## TMEM17 Transmembrane protein 17, Homo sapiens [Q86X19]

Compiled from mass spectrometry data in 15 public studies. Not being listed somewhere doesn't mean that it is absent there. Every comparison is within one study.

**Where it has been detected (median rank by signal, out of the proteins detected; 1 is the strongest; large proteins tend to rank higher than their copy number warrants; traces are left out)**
* pancreatic islets; rank 3000 of 6900 (1 study)
* A549 cells (Homo sapiens with Influenza A virus); rank 5900 of 8600 (1 study)
* HT-1080 cells; rank 6000 of 8900 (1 study)

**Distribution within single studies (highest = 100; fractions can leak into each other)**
* MDA-MB-157 cells 100, SUM149PT cells 98, CAL-51 cells 86, BT-20 cells 66, down to MCF7 cells 33

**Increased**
* human ASC/TERT1 adipose-derived mesenchymal stem cells carrying an empty vector; osteogenic induction for 14 days vs growth medium (day 0), mock control cells: quantified only in mock day 14 (n=3)
* human ASC/TERT1 adipose-derived mesenchymal stem cells carrying a control shRNA vector; osteogenic induction for 14 days vs growth medium (day 0), control shRNA cells: 4.7x (n=3)
* human HT-1080 fibrosarcoma cells; RSL3 vs vehicle (DMSO): 1.6x (n=3)
* human Huh7 hepatoma cells; MERS-CoV infection (24 h) vs mock: 1.5x (n=3)
* proliferative early-passage human IMR90 lung fibroblasts; serum starvation (0.01% FBS, 1 day) vs complete medium: quantified only in Starvation (n=3)
* human OMM2.5 uveal melanoma cells expressing Cas9 with a doxycycline-inducible CDS2 sgRNA; doxycycline-induced CDS2 knockout vs DMSO vehicle: 1.8x (n=3)
* human ReNcell neural stem cells differentiated into neurons; day 8 vs day 0 of neuronal induction, 2D culture: 1.9x (n=2)
* human ReNcell neural stem cells differentiated into neurons; day 8 vs day 0 of neuronal induction, 3D culture: 1.5x (n=2)
* human ReNcell neural stem cells differentiated into neurons; day 18 vs day 0 of neuronal induction, 3D culture: 2x (n=2)
* in vitro differentiated human SGBS adipocytes; 10 µM TBBPS vs DMSO (8 days): 2x (n=4)
* in vitro differentiated human SGBS adipocytes; 10 µM TCBPA vs DMSO (8 days): 2.3x (n=4)
* human SH-SY5Y neuroblastoma cells; differentiation for 10 days vs undifferentiated, wild type: 3.5x (n=3)

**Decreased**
* human induced pluripotent stem cells 201B7 vs human dermal fibroblasts HDF1388 in culture; iPSC 201B7 vs parental dermal fibroblasts: 1.9x (n=3)
* human induced pluripotent stem cell-derived retinal pigment epithelium monolayers; 48 h after enzymatic dissociation vs undissociated monolayer: 1.4x (n=3)

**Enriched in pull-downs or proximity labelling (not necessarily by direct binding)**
* streptavidin pull-downs from human cells with doxycycline-induced NRAS Q61R expression after 14 days of senescence induction; 673A-MA probe pull-down vs DMSO no-probe control: quantified only in 673A-MA probe (n=4)

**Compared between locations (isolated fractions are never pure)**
* Homo sapiens; islets vs exocrine tissue, non-pregnant: 3.4x higher (n=6)

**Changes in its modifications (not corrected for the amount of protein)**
* S193 phosphorylation (Q86X19): human BT-474 cells; 10% serum (10 min) vs untreated: 25x lower (n=4)